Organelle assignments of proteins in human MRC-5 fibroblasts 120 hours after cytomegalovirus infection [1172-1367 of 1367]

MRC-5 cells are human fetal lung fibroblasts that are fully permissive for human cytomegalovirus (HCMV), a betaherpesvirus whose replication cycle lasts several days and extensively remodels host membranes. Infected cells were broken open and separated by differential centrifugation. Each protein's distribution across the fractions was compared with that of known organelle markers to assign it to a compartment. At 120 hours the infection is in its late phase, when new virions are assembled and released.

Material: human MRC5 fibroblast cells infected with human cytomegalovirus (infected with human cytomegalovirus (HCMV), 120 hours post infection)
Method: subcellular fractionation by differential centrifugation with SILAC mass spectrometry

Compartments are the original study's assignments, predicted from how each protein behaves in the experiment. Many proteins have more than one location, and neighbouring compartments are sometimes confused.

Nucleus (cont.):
{"gene_name": "SEC23A", "protein": "Protein transport protein Sec23A", "note": "annotated in UniProt as cytoplasmic vesicle and copii-coated vesicle membrane"}
{"gene_name": "SNU13", "protein": "NHP2-like protein 1", "note": ""}
{"gene_name": "SON", "protein": "Protein SON", "note": ""}
{"gene_name": "SRSF9", "protein": "Serine/arginine-rich splicing factor 9", "note": ""}
{"gene_name": "SUN1", "protein": "SUN domain-containing protein 1", "note": ""}
{"gene_name": "TBCB", "protein": "Tubulin-folding cofactor B", "note": "annotated in UniProt as cytoplasm and cytoskeleton"}
{"gene_name": "TMEM201", "protein": "Transmembrane protein 201", "note": ""}
{"gene_name": "TRIM28", "protein": "Transcription intermediary factor 1-beta", "note": ""}
{"gene_name": "TUBB2A", "protein": "Tubulin beta-2A chain", "note": "annotated in UniProt as cytoplasm and cytoskeleton"}
{"gene_name": "U2AF1", "protein": "Splicing factor U2AF 35 kDa subunit", "note": ""}
{"gene_name": "UPF1", "protein": "Regulator of nonsense transcripts 1", "note": ""}
{"gene_name": "VARS1", "protein": "Valine--tRNA ligase", "note": ""}
{"gene_name": "VPS4A", "protein": "Vacuolar protein sorting-associated protein 4A", "note": "annotated in UniProt as late endosome membrane and midbody"}
{"gene_name": "VRK1", "protein": "Serine/threonine-protein kinase VRK1", "note": ""}
{"gene_name": "XRCC5", "protein": "X-ray repair cross-complementing protein 5", "note": ""}
{"gene_name": "XRCC6", "protein": "X-ray repair cross-complementing protein 6", "note": ""}

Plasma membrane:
{"gene": "ABCC1", "protein": "Multidrug resistance-associated protein 1", "note": ""}
{"gene": "ABCC4", "protein": "ATP-binding cassette sub-family C member 4", "note": ""}
{"gene": "ABHD17B", "protein": "Alpha/beta hydrolase domain-containing protein 17B", "note": ""}
{"gene": "ADGRE5", "protein": "Adhesion G protein-coupled receptor E5", "note": ""}
{"gene": "ALCAM", "protein": "CD166 antigen", "note": ""}
{"gene": "ANPEP", "protein": "Aminopeptidase N", "note": ""}
{"gene": "AP2S1", "protein": "AP-2 complex subunit sigma", "note": ""}
{"gene": "ARF6", "protein": "ADP-ribosylation factor 6", "note": ""}
{"gene": "ATP11C", "protein": "Phospholipid-transporting ATPase IG", "note": ""}
{"gene": "ATP12A", "protein": "Potassium-transporting ATPase alpha chain 2", "note": ""}
{"gene": "ATP1A1", "protein": "Sodium/potassium-transporting ATPase subunit alpha-1", "note": ""}
{"gene": "ATP1B1", "protein": "Sodium/potassium-transporting ATPase subunit beta-1", "note": ""}
{"gene": "ATP1B3", "protein": "Sodium/potassium-transporting ATPase subunit beta-3", "note": ""}
{"gene": "ATP2B1", "protein": "Plasma membrane calcium-transporting ATPase 1", "note": ""}
{"gene": "ATP2B4", "protein": "Plasma membrane calcium-transporting ATPase 4", "note": ""}
{"gene": "ATP6V0A1", "protein": "V-type proton ATPase 116 kDa subunit a 1", "note": "annotated in UniProt as cytoplasmic vesicle and clathrin-coated vesicle membrane"}
{"gene": "ATP6V0C", "protein": "V-type proton ATPase 16 kDa proteolipid subunit c", "note": "annotated in UniProt as cytoplasmic vesicle and clathrin-coated vesicle membrane"}
{"gene": "ATP6V0D1", "protein": "V-type proton ATPase subunit d 1", "note": ""}
{"gene": "ATP6V1B2", "protein": "V-type proton ATPase subunit B, brain isoform", "note": ""}
{"gene": "ATP6V1C1", "protein": "V-type proton ATPase subunit C 1", "note": "annotated in UniProt as cytoplasmic vesicle and secretory vesicle"}
{"gene": "ATP6V1D", "protein": "V-type proton ATPase subunit D", "note": ""}
{"gene": "ATP6V1E1", "protein": "V-type proton ATPase subunit E 1", "note": ""}
{"gene": "ATP6V1F", "protein": "V-type proton ATPase subunit F", "note": "annotated in UniProt as cytoplasmic vesicle and secretory vesicle"}
{"gene": "ATP6V1G1", "protein": "V-type proton ATPase subunit G 1", "note": ""}
{"gene": "B2M", "protein": "Beta-2-microglobulin", "note": ""}
{"gene": "BASP1", "protein": "Brain acid soluble protein 1", "note": ""}
{"gene": "BCAM", "protein": "Basal cell adhesion molecule", "note": ""}
{"gene": "BSG", "protein": "Basigin", "note": ""}
{"gene": "BST1", "protein": "ADP-ribosyl cyclase/cyclic ADP-ribose hydrolase 2", "note": ""}
{"gene": "CACNA2D1", "protein": "Voltage-dependent calcium channel subunit alpha-2/delta-1", "note": ""}
{"gene": "CADM1", "protein": "Cell adhesion molecule 1", "note": ""}
{"gene": "CALHM5", "protein": "Calcium homeostasis modulator protein 5", "note": ""}
{"gene": "CALM1", "protein": "Calmodulin-1", "note": "annotated in UniProt as cytoplasm and cytoskeleton"}
{"gene": "CAPN5", "protein": "Calpain-5", "note": ""}
{"gene": "CAV1", "protein": "Caveolin-1", "note": ""}
{"gene": "CAV2", "protein": "Caveolin-2", "note": ""}
{"gene": "CAVIN3", "protein": "Caveolae-associated protein 3", "note": "annotated in UniProt as cytoplasm and membrane"}
{"gene": "CD109", "protein": "CD109 antigen", "note": ""}
{"gene": "CD151", "protein": "CD151 antigen", "note": ""}
{"gene": "CD276", "protein": "CD276 antigen", "note": ""}
{"gene": "CD47", "protein": "Leukocyte surface antigen CD47", "note": ""}
{"gene": "CD55", "protein": "Complement decay-accelerating factor", "note": ""}
{"gene": "CD59", "protein": "CD59 glycoprotein", "note": ""}
{"gene": "CD63", "protein": "CD63 antigen", "note": ""}
{"gene": "CD82", "protein": "CD82 antigen", "note": ""}
{"gene": "CD9", "protein": "CD9 antigen", "note": ""}
{"gene": "CDC42", "protein": "Cell division control protein 42 homolog", "note": ""}
{"gene": "CDCP1", "protein": "CUB domain-containing protein 1", "note": ""}
{"gene": "CHP1", "protein": "Calcineurin B homologous protein 1", "note": ""}
{"gene": "CLCN7", "protein": "H(+)/Cl(-) exchange transporter 7", "note": "annotated in UniProt as lysosome"}
{"gene": "CLDND1", "protein": "Claudin domain-containing protein 1", "note": ""}
{"gene": "CLTA", "protein": "Clathrin light chain A", "note": "annotated in UniProt as cytoplasmic vesicle membrane and membrane"}
{"gene": "CNP", "protein": "2',3'-cyclic-nucleotide 3'-phosphodiesterase", "note": ""}
{"gene": "CPM", "protein": "Carboxypeptidase M", "note": ""}
{"gene": "CSPG4", "protein": "Chondroitin sulfate proteoglycan 4", "note": ""}
{"gene": "CTNNA1", "protein": "Catenin alpha-1", "note": ""}
{"gene": "CTNNB1", "protein": "Catenin beta-1", "note": ""}
{"gene": "CYBRD1", "protein": "Plasma membrane ascorbate-dependent reductase CYBRD1", "note": ""}
{"gene": "CYSTM1", "protein": "Cysteine-rich and transmembrane domain-containing protein 1", "note": ""}
{"gene": "DAG1", "protein": "Dystroglycan 1", "note": ""}
{"gene": "DLG1", "protein": "Disks large homolog 1", "note": ""}
{"gene": "DNAJC5", "protein": "DnaJ homolog subfamily C member 5", "note": ""}
{"gene": "DPP4", "protein": "Dipeptidyl peptidase 4", "note": ""}
{"gene": "DSG2", "protein": "Desmoglein-2", "note": ""}
{"gene": "ENG", "protein": "Endoglin", "note": ""}
{"gene": "ENPP1", "protein": "Ectonucleotide pyrophosphatase/phosphodiesterase family member 1", "note": ""}
{"gene": "EPHA2", "protein": "Ephrin type-A receptor 2", "note": ""}
{"gene": "FAM234A", "protein": "Protein FAM234A", "note": ""}
{"gene": "FAP", "protein": "Prolyl endopeptidase FAP", "note": ""}
{"gene": "FAS", "protein": "Tumor necrosis factor receptor superfamily member 6", "note": ""}
{"gene": "FLNA", "protein": "Filamin-A", "note": "annotated in UniProt as cytoplasm and cell cortex"}
{"gene": "FLNB", "protein": "Filamin-B", "note": "annotated in UniProt as cytoplasm and cell cortex"}
{"gene": "FLOT1", "protein": "Flotillin-1", "note": ""}
{"gene": "FLOT2", "protein": "Flotillin-2", "note": ""}
{"gene": "FTH1", "protein": "Ferritin heavy chain", "note": "annotated in UniProt as cytoplasm and lysosome"}
{"gene": "FTL", "protein": "Ferritin light chain", "note": "annotated in UniProt as cytoplasmic vesicle and autophagosome"}
{"gene": "GLIPR2", "protein": "Golgi-associated plant pathogenesis-related protein 1", "note": "annotated in UniProt as Golgi"}
{"gene": "GNA11", "protein": "Guanine nucleotide-binding protein subunit alpha-11", "note": ""}
{"gene": "GNA13", "protein": "Guanine nucleotide-binding protein subunit alpha-13", "note": ""}
{"gene": "GNAI2", "protein": "Guanine nucleotide-binding protein G(i) subunit alpha-2", "note": ""}
{"gene": "GNAI3", "protein": "Guanine nucleotide-binding protein G(i) subunit alpha-3", "note": ""}
{"gene": "GNAQ", "protein": "Guanine nucleotide-binding protein G(q) subunit alpha", "note": ""}
{"gene": "GNAS", "protein": "Guanine nucleotide-binding protein G(s) subunit alpha isoforms short", "note": ""}
{"gene": "GNB1", "protein": "Guanine nucleotide-binding protein G(I)/G(S)/G(T) subunit beta-1", "note": ""}
{"gene": "GNB2", "protein": "Guanine nucleotide-binding protein G(I)/G(S)/G(T) subunit beta-2", "note": ""}
{"gene": "GNG12", "protein": "Guanine nucleotide-binding protein G(I)/G(S)/G(O) subunit gamma-12", "note": ""}
{"gene": "GOLGA7", "protein": "Golgin subfamily A member 7", "note": "annotated in UniProt as Golgi"}
{"gene": "GYPC", "protein": "Glycophorin-C", "note": ""}
{"gene": "HLA-B", "protein": "HLA class I histocompatibility antigen, B alpha chain", "note": ""}
{"gene": "HRAS", "protein": "GTPase HRas", "note": ""}
{"gene": "ICAM1", "protein": "Intercellular adhesion molecule 1", "note": ""}
{"gene": "IQGAP1", "protein": "Ras GTPase-activating-like protein IQGAP1", "note": ""}
{"gene": "ITGA1", "protein": "Integrin alpha-1", "note": ""}
{"gene": "ITGA2", "protein": "Integrin alpha-2", "note": ""}
{"gene": "ITGA3", "protein": "Integrin alpha-3", "note": ""}
{"gene": "ITGA5", "protein": "Integrin alpha-5", "note": ""}
{"gene": "ITGAV", "protein": "Integrin alpha-V", "note": ""}
{"gene": "ITGB3", "protein": "Integrin beta-3", "note": ""}
{"gene": "ITGB5", "protein": "Integrin beta-5", "note": ""}
{"gene": "JAGN1", "protein": "Protein jagunal homolog 1", "note": "annotated in UniProt as endoplasmic reticulum"}
{"gene": "JAM3", "protein": "Junctional adhesion molecule C", "note": ""}
{"gene": "LAMP1", "protein": "Lysosome-associated membrane glycoprotein 1", "note": ""}
{"gene": "LAMP2", "protein": "Lysosome-associated membrane glycoprotein 2", "note": ""}
{"gene": "LAMTOR5", "protein": "Ragulator complex protein LAMTOR5", "note": "annotated in UniProt as lysosome and cytoplasm"}
{"gene": "LGALS3", "protein": "Galectin-3", "note": ""}
{"gene": "LGALS8", "protein": "Galectin-8", "note": "annotated in UniProt as cytoplasmic vesicle and cytoplasm"}
{"gene": "LIN7C", "protein": "Protein lin-7 homolog C", "note": ""}
{"gene": "LRRC8C", "protein": "Volume-regulated anion channel subunit LRRC8C", "note": ""}
{"gene": "LYN", "protein": "Tyrosine-protein kinase Lyn", "note": ""}
{"gene": "MCAM", "protein": "Cell surface glycoprotein MUC18", "note": ""}
{"gene": "MFSD1", "protein": "Lysosomal dipeptide transporter MFSD1", "note": "annotated in UniProt as lysosome"}
{"gene": "MME", "protein": "Neprilysin", "note": ""}
{"gene": "MMP14", "protein": "Matrix metalloproteinase-14", "note": ""}
{"gene": "MON1B", "protein": "Vacuolar fusion protein MON1 homolog B", "note": ""}
{"gene": "MPZL1", "protein": "Myelin protein zero-like protein 1", "note": ""}
{"gene": "MYO1B", "protein": "Unconventional myosin-Ib", "note": ""}
{"gene": "NF2", "protein": "Merlin", "note": "annotated in UniProt as cell projection and filopodium membrane"}
{"gene": "NHERF2", "protein": "Na(+)/H(+) exchange regulatory cofactor NHE-RF2", "note": ""}
{"gene": "NT5E", "protein": "5'-nucleotidase", "note": ""}
{"gene": "NUMB", "protein": "Protein numb homolog", "note": ""}
{"gene": "OCC1", "protein": "Overexpressed in colon carcinoma 1 protein", "note": ""}
{"gene": "PALS2", "protein": "Protein PALS2", "note": ""}
{"gene": "PI4K2A", "protein": "Phosphatidylinositol 4-kinase type 2-alpha", "note": ""}
{"gene": "PI4KA", "protein": "Phosphatidylinositol 4-kinase alpha", "note": ""}
{"gene": "PICALM", "protein": "Phosphatidylinositol-binding clathrin assembly protein", "note": ""}
{"gene": "PLAUR", "protein": "Urokinase plasminogen activator surface receptor", "note": ""}
{"gene": "PLSCR1", "protein": "Phospholipid scramblase 1", "note": ""}
{"gene": "PRNP", "protein": "Major prion protein", "note": ""}
{"gene": "PVR", "protein": "Poliovirus receptor", "note": ""}
{"gene": "RAB13", "protein": "Ras-related protein Rab-13", "note": ""}
{"gene": "RAB35", "protein": "Ras-related protein Rab-35", "note": ""}
{"gene": "RAI14", "protein": "Ankycorbin", "note": ""}
{"gene": "RALA", "protein": "Ras-related protein Ral-A", "note": ""}
{"gene": "RALB", "protein": "Ras-related protein Ral-B", "note": ""}
{"gene": "RAP1A", "protein": "Ras-related protein Rap-1A", "note": ""}
{"gene": "RAP1B", "protein": "Ras-related protein Rap-1b", "note": ""}
{"gene": "RAP2B", "protein": "Ras-related protein Rap-2b", "note": "annotated in UniProt as recycling endosome membrane"}
{"gene": "RECK", "protein": "Reversion-inducing cysteine-rich protein with Kazal motifs", "note": ""}
{"gene": "RFTN1", "protein": "Raftlin", "note": ""}
{"gene": "RP2", "protein": "Protein XRP2", "note": ""}
{"gene": "RRAS", "protein": "Ras-related protein R-Ras", "note": ""}
{"gene": "RRAS2", "protein": "Ras-related protein R-Ras2", "note": ""}
{"gene": "SCAMP4", "protein": "Secretory carrier-associated membrane protein 4", "note": ""}
{"gene": "SCARB1", "protein": "Scavenger receptor class B member 1", "note": ""}
{"gene": "SCARB2", "protein": "Lysosome membrane protein 2", "note": "annotated in UniProt as lysosome"}
{"gene": "SEPTIN11", "protein": "Septin-11", "note": "annotated in UniProt as cytoplasm and cytoskeleton"}
{"gene": "SEPTIN2", "protein": "Septin-2", "note": "annotated in UniProt as cytoplasm and cytoskeleton"}
{"gene": "SEPTIN7", "protein": "Septin-7", "note": "annotated in UniProt as cytoplasm and chromosome"}
{"gene": "SIRPA", "protein": "Tyrosine-protein phosphatase non-receptor type substrate 1", "note": ""}
{"gene": "SLC12A7", "protein": "Solute carrier family 12 member 7", "note": ""}
{"gene": "SLC15A4", "protein": "Solute carrier family 15 member 4", "note": "annotated in UniProt as lysosome and endosome membrane"}
{"gene": "SLC16A1", "protein": "Monocarboxylate transporter 1", "note": ""}
{"gene": "SLC16A3", "protein": "Monocarboxylate transporter 4", "note": ""}
{"gene": "SLC17A5", "protein": "Sialin", "note": ""}
{"gene": "SLC1A4", "protein": "Neutral amino acid transporter A", "note": ""}
{"gene": "SLC1A5", "protein": "Neutral amino acid transporter B(0)", "note": ""}
{"gene": "SLC2A1", "protein": "Solute carrier family 2, facilitated glucose transporter member 1", "note": ""}
{"gene": "SLC2A3", "protein": "Solute carrier family 2, facilitated glucose transporter member 3", "note": ""}
{"gene": "SLC30A1", "protein": "Proton-coupled zinc antiporter SLC30A1", "note": ""}
{"gene": "SLC35F6", "protein": "Solute carrier family 35 member F6", "note": "annotated in UniProt as mitochondrion and lysosome"}
{"gene": "SLC38A2", "protein": "Sodium-coupled neutral amino acid symporter 2", "note": ""}
{"gene": "SLC3A2", "protein": "Amino acid transporter heavy chain SLC3A2", "note": ""}
{"gene": "SLC4A2", "protein": "Anion exchange protein 2", "note": ""}
{"gene": "SLC7A11", "protein": "Cystine/glutamate transporter", "note": ""}
{"gene": "SNAP23", "protein": "Synaptosomal-associated protein 23", "note": ""}
{"gene": "SNTB2", "protein": "Beta-2-syntrophin", "note": ""}
{"gene": "STARD3NL", "protein": "STARD3 N-terminal-like protein", "note": "annotated in UniProt as late endosome membrane"}
{"gene": "STUB1", "protein": "E3 ubiquitin-protein ligase CHIP", "note": "annotated in UniProt as cytoplasm and nucleus"}
{"gene": "STX3", "protein": "Syntaxin-3", "note": ""}
{"gene": "STX4", "protein": "Syntaxin-4", "note": ""}
{"gene": "STX8", "protein": "Syntaxin-8", "note": ""}
{"gene": "STXBP1", "protein": "Syntaxin-binding protein 1", "note": "annotated in UniProt as cytoplasm and cytosol"}
{"gene": "STXBP3", "protein": "Syntaxin-binding protein 3", "note": ""}
{"gene": "THY1", "protein": "Thy-1 membrane glycoprotein", "note": ""}
{"gene": "TLN2", "protein": "Talin-2", "note": ""}
{"gene": "TMEM119", "protein": "Transmembrane protein 119", "note": ""}
{"gene": "TPBG", "protein": "Trophoblast glycoprotein", "note": ""}
{"gene": "TSPAN9", "protein": "Tetraspanin-9", "note": ""}
{"gene": "UBAC2", "protein": "Ubiquitin-associated domain-containing protein 2", "note": "annotated in UniProt as endoplasmic reticulum"}
{"gene": "UTRN", "protein": "Utrophin", "note": ""}